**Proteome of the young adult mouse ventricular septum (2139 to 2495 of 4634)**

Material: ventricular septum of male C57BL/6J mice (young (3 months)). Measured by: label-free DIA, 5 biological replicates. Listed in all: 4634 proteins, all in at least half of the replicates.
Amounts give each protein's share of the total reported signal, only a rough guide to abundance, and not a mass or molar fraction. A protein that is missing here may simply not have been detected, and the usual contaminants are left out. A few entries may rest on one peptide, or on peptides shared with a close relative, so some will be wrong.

gene	protein name	abundance (ppm)
Abraxas2	BRISC complex subunit Abraxas 2	14
Pggt1b	Geranylgeranyl transferase type-1 subunit beta	14
Bclaf1	Bcl-2-associated transcription factor 1	14
Enah	Protein enabled homolog	14
Alpl	Alkaline phosphatase, tissue-nonspecific isozyme	14
Acin1	Apoptotic chromatin condensation inducer in the nucleus	14
Zyx	Zyxin	14
Polg2	DNA polymerase subunit gamma-2	14
Fbln5	Fibulin-5	14
Rnps1	RNA-binding protein with serine-rich domain 1	14
Tbc1d4	TBC1 domain family member 4	14
Vkorc1l1	Vitamin K epoxide reductase complex subunit 1-like protein 1	14
Brcc3dc	Lys-63-specific deubiquitinase BRCC36-like	14
Raly	RNA-binding protein Raly	14
Mapk9	Mitogen-activated protein kinase 9	14
Fkbp5	Peptidyl-prolyl cis-trans isomerase FKBP5	14
Paqr9	Membrane progesterone receptor epsilon	14
Akr1b8	Aldose reductase-related protein 2	14
E0CYV9	Uncharacterized protein C4orf54 homolog	14
Csrp2	Cysteine and glycine-rich protein 2	14
Ifi205a	Interferon-activable protein 205-A	14
Txndc9	Thioredoxin domain-containing protein 9	14
Emc7	Endoplasmic reticulum membrane protein complex subunit 7	14
Wipi1	WD repeat domain phosphoinositide-interacting protein 1	14
Apobec2	C->U-editing enzyme APOBEC-2	14
Chd4	Chromodomain-helicase-DNA-binding protein 4	14
Osbpl2	Oxysterol-binding protein-related protein 2	14
Psmb8	Proteasome subunit beta type-8	14
P4ha1	Prolyl 4-hydroxylase subunit alpha-1	14
Trim54	Tripartite motif-containing protein 54	14
Hdhd5	Haloacid dehalogenase-like hydrolase domain-containing 5	14
Rap2b	Ras-related protein Rap-2b	14
Hspa12a	Heat shock 70 kDa protein 12A	14
Lrrc57	Leucine-rich repeat-containing protein 57	14
Pdxk	Pyridoxal kinase	14
Nck1	SH2/SH3 adapter protein Nck1	14
Ctsz	Cathepsin Z	14
Ppp1r12c	Protein phosphatase 1 regulatory subunit 12C	14
Smc1a	Structural maintenance of chromosomes protein 1A	14
Aldob	Fructose-bisphosphate aldolase B	14
Gstm7	Glutathione S-transferase Mu 7	14
Mrpl48	Large ribosomal subunit protein mL48	14
Coro7	Coronin-7	14
Mlf2	Myeloid leukemia factor 2	14
Phkb	Phosphorylase b kinase regulatory subunit beta	14
Sae1	SUMO-activating enzyme subunit 1	14
Map1lc3a	Microtubule-associated protein 1 light chain 3 alpha	14
Vcan	Versican core protein	14
Sri	Sorcin	14
Gapvd1	GTPase-activating protein and VPS9 domain-containing protein 1	14
Mrps11	Small ribosomal subunit protein uS11m	14
Ufc1	Ubiquitin-fold modifier-conjugating enzyme 1	14
Ca4	Carbonic anhydrase 4	14
Fmo5	Flavin-containing monooxygenase 5	14
Arf4	ADP-ribosylation factor 4	14
Phkg1	Phosphorylase b kinase gamma catalytic chain, skeletal muscle/heart isoform	14
Mrpl46	Large ribosomal subunit protein mL46	14
Ltbp4	Latent-transforming growth factor beta-binding protein 4	14
Thsd4	Thrombospondin type-1 domain-containing protein 4	14
Nit1	Deaminated glutathione amidase	14
Pigk	GPI-anchor transamidase	14
Rbm39	RNA-binding protein 39	14
Ap3d1	AP-3 complex subunit delta-1	14
Efr3a	Protein EFR3 homolog A	14
Stt3a	Dolichyl-diphosphooligosaccharide--protein glycosyltransferase subunit STT3A	14
Actl6a	Actin-like protein 6A	14
Strn	Striatin	14
Ehhadh	Peroxisomal bifunctional enzyme	14
Arhgap17	Rho GTPase-activating protein 17	14
Map1lc3b	Microtubule-associated protein 1 light chain 3 beta	14
Gda	Guanine deaminase	14
Nfia	Nuclear factor 1 A-type	14
Mybbp1a	Myb-binding protein 1A	14
Smarcc2	SWI/SNF complex subunit SMARCC2	14
Dnajb11	DnaJ homolog subfamily B member 11	14
Prpf40a	Pre-mRNA-processing factor 40 homolog A	14
Hdhd3	Haloacid dehalogenase-like hydrolase domain-containing protein 3	14
Dpp9	Dipeptidyl peptidase 9	14
Ttc7b	Tetratricopeptide repeat protein 7B	14
Mmrn2	Multimerin-2	14
Macf1	Microtubule-actin cross-linking factor 1, isoforms 1/2/3/4	14
Wfs1	Wolframin	14
Hmgb2	High mobility group protein B2	13
Mrps14	Small ribosomal subunit protein uS14m	13
Anp32e	Acidic leucine-rich nuclear phosphoprotein 32 family member E	13
Epn1	Epsin-1	13
Mrpl55	Large ribosomal subunit protein mL55	13
Tbl2	Transducin beta-like protein 2	13
Kdm1a	Lysine-specific histone demethylase 1A	13
Adrm1	Proteasomal ubiquitin receptor ADRM1	13
Tmed1	Transmembrane emp24 domain-containing protein 1	13
Gnpda2	Glucosamine-6-phosphate deaminase 2	13
Nckap1	Nck-associated protein 1	13
Ap3m1	AP-3 complex subunit mu-1	13
Drg1	Developmentally-regulated GTP-binding protein 1	13
Efl1	Elongation factor-like GTPase 1	13
Tamm41	Phosphatidate cytidylyltransferase, mitochondrial	13
Eif3f	Eukaryotic translation initiation factor 3 subunit F	13
Gpx7	Glutathione peroxidase 7	13
Plpp1	Phospholipid phosphatase 1	13
Lyn	Tyrosine-protein kinase Lyn	13
Crip1	Cysteine-rich protein 1	13
Mpp1	55 kDa erythrocyte membrane protein	13
Efhd2	EF-hand domain-containing protein D2	13
Aimp2	Aminoacyl tRNA synthase complex-interacting multifunctional protein 2	13
Tmem63b	Mechanosensitive cation channel TMEM63B	13
Rragc	Ras-related GTP-binding protein C	13
Dync1i2	Cytoplasmic dynein 1 intermediate chain 2	13
Cox17	Cytochrome c oxidase copper chaperone	13
Fubp1	Far upstream element-binding protein 1	13
Coa6	Cytochrome c oxidase assembly factor 6 homolog	13
Abr	Active breakpoint cluster region-related protein	13
Tmed5	Transmembrane emp24 domain-containing protein 5	13
Snx1	Sorting nexin-1	13
Slc25a35	Solute carrier family 25 member 35	13
Scfd1	Sec1 family domain-containing protein 1	13
Pcbd2	Pterin-4-alpha-carbinolamine dehydratase 2	13
Prrc2c	Protein PRRC2C	13
Bst2	Bone marrow stromal antigen 2	13
Sec62	Translocation protein SEC62	13
Ufl1	E3 UFM1-protein ligase 1	13
Ogt	UDP-N-acetylglucosamine--peptide N-acetylglucosaminyltransferase 110 kDa subunit	13
M6pr	Cation-dependent mannose-6-phosphate receptor	13
Nup93	Nuclear pore complex protein Nup93	13
Tmed2	Transmembrane emp24 domain-containing protein 2	13
Hint3	Adenosine 5'-monophosphoramidase HINT3	13
Vwa1	von Willebrand factor A domain-containing protein 1	13
Scn5a	Sodium channel protein type 5 subunit alpha	13
Arhgef12	Rho guanine nucleotide exchange factor 12	13
Baz1b	Tyrosine-protein kinase BAZ1B	13
Art1	GPI-linked NAD(P)(+)--arginine ADP-ribosyltransferase 1	13
P18528	Ig heavy chain V region 6.96	13
Acot8	Acyl-coenzyme A thioesterase 8	13
Plod1	Procollagen-lysine,2-oxoglutarate 5-dioxygenase 1	13
Serpinb1a	Leukocyte elastase inhibitor A	13
Git2	ARF GTPase-activating protein GIT2	13
Asl	Argininosuccinate lyase	13
Babam2	BRISC and BRCA1-A complex member 2	13
Exoc7	Exocyst complex component 7	13
Timm10	Mitochondrial import inner membrane translocase subunit Tim10	13
Poglut1	Protein O-glucosyltransferase 1	13
Galk2	N-acetylgalactosamine kinase	13
Adam10	Disintegrin and metalloproteinase domain-containing protein 10	13
Dnajb2	DnaJ homolog subfamily B member 2	13
Pfas	Phosphoribosylformylglycinamidine synthase	13
Igf2r	Cation-independent mannose-6-phosphate receptor	13
Snw1	SNW domain-containing protein 1	13
Eng	Endoglin	13
Prkg1	cGMP-dependent protein kinase 1	13
Nudt5	ADP-sugar pyrophosphatase	13
Rpl19	Large ribosomal subunit protein eL19	13
Celf1	CUGBP Elav-like family member 1	13
Armc1	Armadillo repeat-containing protein 1	13
Sdcbp	Syntenin-1	13
Smu1	WD40 repeat-containing protein SMU1	13
Ecm1	Extracellular matrix protein 1	13
Alg5	Dolichyl-phosphate beta-glucosyltransferase	13
Gmppa	Mannose-1-phosphate guanylyltransferase regulatory subunit alpha	13
Usp4	Ubiquitin carboxyl-terminal hydrolase 4	13
Mrpl20	Large ribosomal subunit protein bL20m	13
Nsun4	5-cytosine rRNA methyltransferase NSUN4	13
Lgmn	Legumain	13
Mtor	Serine/threonine-protein kinase mTOR	12
Abi1	Abl interactor 1	12
Aak1	AP2-associated protein kinase 1	12
Q6PIU9	Uncharacterized protein FLJ45252 homolog	12
Sdhaf3	Succinate dehydrogenase assembly factor 3, mitochondrial	12
Phldb1	Pleckstrin homology-like domain family B member 1	12
Agpat5	1-acyl-sn-glycerol-3-phosphate acyltransferase epsilon	12
Parva	Alpha-parvin	12
Pip4k2a	Phosphatidylinositol 5-phosphate 4-kinase type-2 alpha	12
Emilin1	EMILIN-1	12
Septin4	Septin-4	12
Anpep	Aminopeptidase N	12
Vps16	Vacuolar protein sorting-associated protein 16 homolog	12
Ublcp1	Ubiquitin-like domain-containing CTD phosphatase 1	12
Wdr77	Methylosome protein WDR77	12
Fmod	Fibromodulin	12
Rps7	Small ribosomal subunit protein eS7	12
Atp2b4	Plasma membrane calcium-transporting ATPase 4	12
Edc4	Enhancer of mRNA-decapping protein 4	12
Trmt5	tRNA (guanine(37)-N(1))-methyltransferase	12
Csad	Cysteine sulfinic acid decarboxylase	12
Acox3	Peroxisomal acyl-coenzyme A oxidase 3	12
Hsd17b12	Very-long-chain 3-oxoacyl-CoA reductase	12
Abcf2	ATP-binding cassette sub-family F member 2	12
Casp6	Caspase-6	12
P01786	Ig heavy chain V region MOPC 47A	12
Gucy1a1	Guanylate cyclase soluble subunit alpha-1	12
Lima1	LIM domain and actin-binding protein 1	12
Psme4	Proteasome activator complex subunit 4	12
Fau	Ubiquitin-like FUBI-ribosomal protein eS30 fusion protein	12
Q0VG49	Uncharacterized protein C15orf61 homolog	12
Tacc1	Transforming acidic coiled-coil-containing protein 1	12
Crot	Peroxisomal carnitine O-octanoyltransferase	12
Dip2b	Disco-interacting protein 2 homolog B	12
Gucy1b1	Guanylate cyclase soluble subunit beta-1	12
Endod1	Endonuclease domain-containing 1 protein	12
Cdc23	Cell division cycle protein 23 homolog	12
Ahcyl1	S-adenosylhomocysteine hydrolase-like protein 1	12
Vps45	Vacuolar protein sorting-associated protein 45	12
Cdk5	Cyclin-dependent kinase 5	12
Acaca	Acetyl-CoA carboxylase 1	12
Klkb1	Plasma kallikrein	12
Ssrp1	FACT complex subunit SSRP1	12
Mtpap	Poly(A) RNA polymerase, mitochondrial	12
Mcu	Calcium uniporter protein, mitochondrial	12
Pdlim4	PDZ and LIM domain protein 4	12
Larp1	La-related protein 1	12
Septin2	Septin-2	12
Mark2	Serine/threonine-protein kinase MARK2	12
Znf512	Zinc finger protein 512	12
Adcy6	Adenylate cyclase type 6	12
Scarb2	Lysosome membrane protein 2	12
Nrp1	Neuropilin-1	12
Ogfr	Opioid growth factor receptor	12
Snapin	SNARE-associated protein Snapin	12
Cystm1	Cysteine-rich and transmembrane domain-containing protein 1	12
Plekhf2	Pleckstrin homology domain-containing family F member 2	12
Slc25a1	Tricarboxylate transport protein, mitochondrial	12
Sh3bgrl3	SH3 domain-binding glutamic acid-rich-like protein 3	12
Osgep	tRNA N6-adenosine threonylcarbamoyltransferase	12
Gdpd1	Lysophospholipase D GDPD1	12
Mtatp6	ATP synthase F(0) complex subunit a	12
Glrx2	Glutaredoxin-2, mitochondrial	12
Pkn1	Serine/threonine-protein kinase N1	12
Spta1	Spectrin alpha chain, erythrocytic 1	12
Exoc3	Exocyst complex component 3	12
Epdr1	Mammalian ependymin-related protein 1	12
Nsun2	RNA cytosine C(5)-methyltransferase NSUN2	12
Psmb10	Proteasome subunit beta type-10	12
Pbxip1	Pre-B-cell leukemia transcription factor-interacting protein 1	12
Stk38l	Serine/threonine-protein kinase 38-like	12
Ptgis	Prostacyclin synthase	12
Abcb1a	ATP-dependent translocase ABCB1	12
Vamp3	Vesicle-associated membrane protein 3	12
Kif1b	Kinesin-like protein KIF1B	12
Agfg1	Arf-GAP domain and FG repeat-containing protein 1	12
Cd2ap	CD2-associated protein	12
Ubr3	E3 ubiquitin-protein ligase UBR3	12
Rwdd4	RWD domain-containing protein 4	11
Mtg1	Mitochondrial ribosome-associated GTPase 1	11
Dcaf11	DDB1- and CUL4-associated factor 11	11
Pnn	Pinin	11
Efemp1	EGF-containing fibulin-like extracellular matrix protein 1	11
Rab3ip	Rab-3A-interacting protein	11
Tapt1	Transmembrane anterior posterior transformation protein 1	11
Ptcd2	Pentatricopeptide repeat-containing protein 2, mitochondrial	11
Wdsub1	WD repeat, SAM and U-box domain-containing protein 1	11
Srprb	Signal recognition particle receptor subunit beta	11
Usp7	Ubiquitin carboxyl-terminal hydrolase 7	11
Rpusd4	Pseudouridylate synthase RPUSD4, mitochondrial	11
Wwp2	NEDD4-like E3 ubiquitin-protein ligase WWP2	11
Use1	Vesicle transport protein USE1	11
Smad2	Mothers against decapentaplegic homolog 2	11
Plekhm2	Pleckstrin homology domain-containing family M member 2	11
Gstt3	Glutathione S-transferase theta-3	11
Gmppb	Mannose-1-phosphate guanylyltransferase catalytic subunit beta	11
Prkcsh	Glucosidase 2 subunit beta	11
Thumpd1	THUMP domain-containing protein 1	11
Btnl9	Butyrophilin-like protein 9	11
Myef2	Myelin expression factor 2	11
Prkaa1	5'-AMP-activated protein kinase catalytic subunit alpha-1	11
Elmod2	ELMO domain-containing protein 2	11
Slc6a2	Sodium-dependent noradrenaline transporter	11
Tmem201	Transmembrane protein 201	11
Csk	Tyrosine-protein kinase CSK	11
Sh3kbp1	SH3 domain-containing kinase-binding protein 1	11
Yif1b	Protein YIF1B	11
Mul1	Mitochondrial ubiquitin ligase activator of NFKB 1	11
Tm9sf4	Transmembrane 9 superfamily member 4	11
Itga5	Integrin alpha-5	11
Cbr3	Carbonyl reductase [NADPH] 3	11
Tbc1d22a	TBC1 domain family member 22A	11
Itpa	Inosine triphosphate pyrophosphatase	11
Wasl	Actin nucleation-promoting factor WASL	11
Naa10	N-alpha-acetyltransferase 10	11
P18524	Ig heavy chain V region RF	11
Ca3	Carbonic anhydrase 3	11
Fdps	Farnesyl pyrophosphate synthase	11
Sf3b3	Splicing factor 3B subunit 3	11
Filip1	Filamin-A-interacting protein 1	11
Rmdn3	Regulator of microtubule dynamics protein 3	11
Sf1	Splicing factor 1	11
Bicd2	Protein bicaudal D homolog 2	11
Mbl1	Mannose-binding protein A	11
Lrrfip2	Leucine-rich repeat flightless-interacting protein 2	11
Paip1	Polyadenylate-binding protein-interacting protein 1	11
Ranbp3	Ran-binding protein 3	11
Usp13	Ubiquitin carboxyl-terminal hydrolase 13	11
Gclc	Glutamate--cysteine ligase catalytic subunit	11
Rpl35a	Large ribosomal subunit protein eL33	11
Gstt2	Glutathione S-transferase theta-2	11
Hook3	Protein Hook homolog 3	11
Ago3	Protein argonaute-3	11
Gnl1	Guanine nucleotide-binding protein-like 1	11
Sra1	Steroid receptor RNA activator 1	11
Prkcd	Protein kinase C delta type	11
Arhgap18	Rho GTPase-activating protein 18	11
Gclm	Glutamate--cysteine ligase regulatory subunit	11
Rab4b	Ras-related protein Rab-4B	11
Pde12	2',5'-phosphodiesterase 12	11
Map1b	Microtubule-associated protein 1B	11
Entpd1	Ectonucleoside triphosphate diphosphohydrolase 1	11
Khk	Ketohexokinase	11
Col5a2	Collagen alpha-2(V) chain	11
Gtpbp1	GTP-binding protein 1	11
Ncstn	Nicastrin	11
H2-K1	H-2 class I histocompatibility antigen, K-B alpha chain	11
Hexb	Beta-hexosaminidase subunit beta	11
Abcb6	ATP-binding cassette sub-family B member 6	11
H3-5/H3-3a	Histone H3.3C	11
Ppat	Amidophosphoribosyltransferase	11
Gnaq	Guanine nucleotide-binding protein G(q) subunit alpha	11
Snca	Alpha-synuclein	11
Tsnax	Translin-associated protein X	11
Epm2aip1	EPM2A-interacting protein 1	11
Calu	Calumenin	11
Itgb1bp2	Integrin beta-1-binding protein 2	11
Nos3	Nitric oxide synthase 3	11
Ranbp2	E3 SUMO-protein ligase RanBP2	11
Elac2	Zinc phosphodiesterase ELAC protein 2	11
Nsfl1c	NSFL1 cofactor p47	11
Tra2a	Transformer-2 protein homolog alpha	11
Ptk2	Focal adhesion kinase 1	11
Psmd5	26S proteasome non-ATPase regulatory subunit 5	11
Oga	Protein O-GlcNAcase	11
Ddx21	Nucleolar RNA helicase 2	11
Prrc1	Protein PRRC1	10
Actr1a	Alpha-centractin	10
P01644	Ig kappa chain V-V region HP R16.7	10
Atf1/Creb1	Cyclic AMP-dependent transcription factor ATF-1	10
Dnaja1	DnaJ homolog subfamily A member 1	10
Lgals1	Galectin-1	10
Micall1	MICAL-like protein 1	10
Acly	ATP-citrate synthase	10
Cfp	Properdin	10
Tkfc	Triokinase/FMN cyclase	10
Akap12	A-kinase anchor protein 12	10
Ccar1	Cell division cycle and apoptosis regulator protein 1	10
Stx12	Syntaxin-12	10
Gfod1	Glucose-fructose oxidoreductase domain-containing protein 1	10
Lamtor3	Ragulator complex protein LAMTOR3	10
Tjp2	Tight junction protein 2	10
Mrps31	Small ribosomal subunit protein mS31	10
Atl2	Atlastin-2	10
Slc4a3	Anion exchange protein 3	10
Cdnf	Cerebral dopamine neurotrophic factor	10
Hdac6	Protein deacetylase HDAC6	10
Lancl2	LanC-like protein 2	10
Tmem230	Transmembrane protein 230	10
Ralgapb	Ral GTPase-activating protein subunit beta	10
Acot1	Acyl-coenzyme A thioesterase 1	10
Ctsf	Cathepsin F	10
Acot11	Acyl-coenzyme A thioesterase 11	10
Nek9	Serine/threonine-protein kinase Nek9	10
Lrba	Lipopolysaccharide-responsive and beige-like anchor protein	10